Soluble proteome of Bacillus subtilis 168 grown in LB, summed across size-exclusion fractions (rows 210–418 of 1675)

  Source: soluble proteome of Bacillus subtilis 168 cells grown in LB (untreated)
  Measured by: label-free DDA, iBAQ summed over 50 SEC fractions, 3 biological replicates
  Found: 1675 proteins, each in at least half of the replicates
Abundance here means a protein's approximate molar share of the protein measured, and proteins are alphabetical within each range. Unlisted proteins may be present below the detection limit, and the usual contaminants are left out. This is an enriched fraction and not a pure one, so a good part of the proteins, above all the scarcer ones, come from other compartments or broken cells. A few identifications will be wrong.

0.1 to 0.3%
  aroC Chorismate synthase
  pheT Phenylalanine--tRNA ligase beta subunit
  sufS Cysteine desulfurase SufS
  yjoA Uncharacterized protein YjoA

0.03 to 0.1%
  accB Biotin carboxyl carrier protein of acetyl-CoA carboxylase
  accC1 Biotin carboxylase 1
  acpA Acyl carrier protein
  adk Adenylate kinase
  alaS Alanine--tRNA ligase
  ampS Aminopeptidase AmpS
  asnB Asparagine synthetase [glutamine-hydrolyzing] 1
  aspS Aspartate--tRNA(Asp/Asn) ligase
  atpC ATP synthase epsilon chain
  atpE ATP synthase subunit c
  atpF ATP synthase subunit b
  atpG ATP synthase gamma chain
  atpH ATP synthase subunit delta
  bfmBAA 2-oxoisovalerate dehydrogenase subunit alpha
  bfmBAB 2-oxoisovalerate dehydrogenase subunit beta
  bfmBB Lipoamide acyltransferase component of branched-chain alpha-keto acid dehydrogenase complex
  bshB2 Probable N-acetyl-alpha-D-glucosaminyl L-malate deacetylase 2
  cdd Cytidine deaminase
  cinA Putative competence-damage inducible protein
  clpY ATP-dependent protease ATPase subunit ClpY
  cpfC Coproporphyrin III ferrochelatase
  cshA DEAD-box ATP-dependent RNA helicase CshA
  ctc General stress protein Ctc
  cysS Cysteine--tRNA ligase
  dapB 4-hydroxy-tetrahydrodipicolinate reductase
  dapG Aspartokinase 1
  der GTPase Der
  dnaN Beta sliding clamp
  drm Phosphopentomutase
  dxr 1-deoxy-D-xylulose 5-phosphate reductoisomerase
  fabD Malonyl CoA-acyl carrier protein transacylase
  fabG 3-oxoacyl-[acyl-carrier-protein] reductase FabG
  fabHA Beta-ketoacyl-[acyl-carrier-protein] synthase III 1
  fabL Enoyl-[acyl-carrier-protein] reductase [NADPH] FabL
  fer Ferredoxin
  fliY Flagellar motor switch phosphatase FliY
  floA Flotillin-like protein FloA
  folB Dihydroneopterin aldolase
  folD Bifunctional protein FolD
  fruK 1-phosphofructokinase
  ftsY Signal recognition particle receptor FtsY
  gabD Succinate-semialdehyde dehydrogenase [NADP(+)]
  glmU Bifunctional protein GlmU
  glpX Fructose-1,6-bisphosphatase class 2
  glyQ Glycine--tRNA ligase alpha subunit
  glyS Glycine--tRNA ligase beta subunit
  gmk Guanylate kinase
  gsaB Glutamate-1-semialdehyde 2,1-aminomutase 2
  gyrB DNA gyrase subunit B
  hemE Uroporphyrinogen decarboxylase
  hemL Glutamate-1-semialdehyde 2,1-aminomutase
  hprK HPr kinase/phosphorylase
  hslO 33 kDa chaperonin
  ilvK Branched-chain-amino-acid aminotransferase 2
  infC Translation initiation factor IF-3
  iolU scyllo-inositol 2-dehydrogenase (NADP(+)) IolU
  ispF 2-C-methyl-D-erythritol 2,4-cyclodiphosphate synthase
  ispG 4-hydroxy-3-methylbut-2-en-1-yl diphosphate synthase (flavodoxin)
  ldh L-lactate dehydrogenase
  lepA Elongation factor 4
  licA Lichenan-specific phosphotransferase enzyme IIA component
  lon1 Lon protease 1
  lrgA Antiholin-like protein LrgA
  lutB Lactate utilization protein B
  lutC Lactate utilization protein C
  metG Methionine--tRNA ligase
  miaB tRNA-2-methylthio-N(6)-dimethylallyladenosine synthase
  mnaA UDP-N-acetylglucosamine 2-epimerase
  mnmG tRNA uridine 5-carboxymethylaminomethyl modification enzyme MnmG
  mtnA Methylthioribose-1-phosphate isomerase
  mtnK Methylthioribose kinase
  mtnN 5'-methylthioadenosine/S-adenosylhomocysteine nucleosidase
  murB UDP-N-acetylenolpyruvoylglucosamine reductase
  murC UDP-N-acetylmuramate--L-alanine ligase
  murD UDP-N-acetylmuramoylalanine--D-glutamate ligase
  murE UDP-N-acetylmuramoyl-L-alanyl-D-glutamate--2,6-diaminopimelate ligase
  murF UDP-N-acetylmuramoyl-tripeptide--D-alanyl-D-alanine ligase
  nfrA1 FMN reductase (NADPH)
  nrdE Ribonucleoside-diphosphate reductase subunit alpha
  nrdF Ribonucleoside-diphosphate reductase subunit beta
  nrnA Bifunctional oligoribonuclease and PAP phosphatase NrnA
  obg GTPase Obg
  opuAA Glycine betaine transport ATP-binding protein OpuAA
  panC Pantothenate synthetase
  pckA Phosphoenolpyruvate carboxykinase (ATP)
  pdxK Pyridoxine kinase
  pepF Oligopeptidase PepF
  pheS Phenylalanine--tRNA ligase alpha subunit
  pncB Nicotinate phosphoribosyltransferase
  prfB Peptide chain release factor 2
  prmA Ribosomal protein L11 methyltransferase
  purT Formate-dependent phosphoribosylglycinamide formyltransferase
  purU Formyltetrahydrofolate deformylase
  pyc Pyruvate carboxylase
  qoxA Quinol oxidase subunit 2
  queF NADPH-dependent 7-cyano-7-deazaguanine reductase
  rbsA Ribose import ATP-binding protein RbsA
  rbsB Ribose import binding protein RbsB
  recA Protein RecA
  ribH 6,7-dimethyl-8-ribityllumazine synthase
  rpmF Large ribosomal subunit protein bL32
  rpoY DNA-directed RNA polymerase subunit epsilon
  rpsN1 Small ribosomal subunit protein uS14B
  rsbW Serine-protein kinase RsbW
  rsfS Ribosomal silencing factor RsfS
  sacA Sucrose-6-phosphate hydrolase
  sacP PTS system sucrose-specific EIIBC component
  salA Iron-sulfur cluster carrier protein
  sdaAA Probable L-serine dehydratase, alpha chain
  sdhA Succinate dehydrogenase flavoprotein subunit
  secA Protein translocase subunit SecA
  serA D-3-phosphoglycerate dehydrogenase
  serC Phosphoserine aminotransferase
  speB Agmatinase
  ssbA Single-stranded DNA-binding protein A
  sucD Succinate--CoA ligase [ADP-forming] subunit alpha
  tagD Glycerol-3-phosphate cytidylyltransferase
  trhO tRNA uridine(34) hydroxylase
  trhP1 tRNA hydroxylation protein P1
  trhP2 tRNA hydroxylation protein P2
  trmFO Methylenetetrahydrofolate--tRNA-(uracil-5-)-methyltransferase TrmFO
  trpS Tryptophan--tRNA ligase
  upp Uracil phosphoribosyltransferase
  yaaK Nucleoid-associated protein YaaK
  yceC Stress response protein SCP2
  yceE Uncharacterized protein YceE
  ydgI Putative NAD(P)H nitroreductase YdgI
  yfmS Putative sensory transducer protein YfmS
  yfmT Benzaldehyde dehydrogenase YfmT
  yhcB Uncharacterized protein YhcB
  yitV Putative esterase YitV
  yjjA Uncharacterized protein YjjA
  ykaA UPF0111 protein YkaA
  ykvY Putative dipeptidase YkvY
  yloU Uncharacterized protein YloU
  yloV Protein YloV
  ylyB Uncharacterized RNA pseudouridine synthase YlyB
  ymfF Probable inactive metalloprotease YmfF
  ymfH Uncharacterized zinc protease YmfH
  ymxG Uncharacterized zinc protease YmxG
  ynzC UPF0291 protein YnzC
  yodC Putative NAD(P)H nitroreductase YodC
  yozC Uncharacterized protein YozC
  ypgR Uncharacterized protein YpgR
  ypwA Carboxypeptidase 1
  yqeI Probable RNA-binding protein YqeI
  yqhT Uncharacterized peptidase YqhT
  yqhY Uncharacterized protein YqhY
  yrbF Sec translocon accessory complex subunit YrbF
  yrzB UPF0473 protein YrzB
  ysdC Putative aminopeptidase YsdC
  ytcI Uncharacterized acyl--CoA ligase YtcI
  ytkL UPF0173 metal-dependent hydrolase YtkL
  ytkP Probable cysteine synthase
  yugK Probable NADH-dependent butanol dehydrogenase 2
  yukE Protein YukE
  yutE Putative RNase YutE
  yutF 5'-nucleotidase YutF
  yvcT Probable 2-ketogluconate reductase
  yvrD Uncharacterized oxidoreductase YvrD
  ywdI Uncharacterized protein YwdI
  ywhB 2-hydroxymuconate tautomerase
  ywiB Uncharacterized beta-barrel protein YwiB
  ywlF Putative sugar phosphate isomerase YwlF
  yxkC Uncharacterized protein YxkC

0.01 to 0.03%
  accA Acetyl-coenzyme A carboxylase carboxyl transferase subunit alpha
  accD Acetyl-coenzyme A carboxylase carboxyl transferase subunit beta
  aroH Chorismate mutase AroH
  coaX Type III pantothenate kinase
  dapF Diaminopimelate epimerase
  gntK Gluconokinase
  hemB Delta-aminolevulinic acid dehydratase
  iolW scyllo-inositol 2-dehydrogenase (NADP(+)) IolW
  iscS1 Putative cysteine desulfurase IscS 1
  lysA Diaminopimelate decarboxylase
  mecA Adapter protein MecA 1
  metE 5-methyltetrahydropteroyltriglutamate--homocysteine methyltransferase
  mnmE tRNA modification GTPase MnmE
  mtaB Threonylcarbamoyladenosine tRNA methylthiotransferase MtaB
  mtrB Transcription attenuation protein MtrB
  nadK2 NAD kinase 2
  nudF ADP-ribose pyrophosphatase
  patB Cystathionine beta-lyase PatB
  pepT Peptidase T
  polA DNA polymerase I
  purB Adenylosuccinate lyase
  ridA 2-iminobutanoate/2-iminopropanoate deaminase
  rplI Large ribosomal subunit protein bL9
  rsbV Anti-sigma-B factor antagonist
  sdhB Succinate dehydrogenase iron-sulfur subunit
  speA Arginine decarboxylase
  treP PTS system trehalose-specific EIIBC component
  yceH Uncharacterized protein YceH
  yddK Uncharacterized protein YddK
  yfkO Putative NAD(P)H nitroreductase YfkO
  yfmM Uncharacterized ABC transporter ATP-binding protein YfmM
  yfmR Uncharacterized ABC transporter ATP-binding protein YfmR
  ygxA Uncharacterized protein YgxA
  yhgE Uncharacterized protein YhgE
  yjoB Uncharacterized ATPase YjoB
  yojF Uncharacterized protein YojF
  yqaP Uncharacterized protein YqaP
  ytoQ Uncharacterized protein YtoQ
  yvlB Uncharacterized protein YvlB
  yxiE Universal stress protein YxiE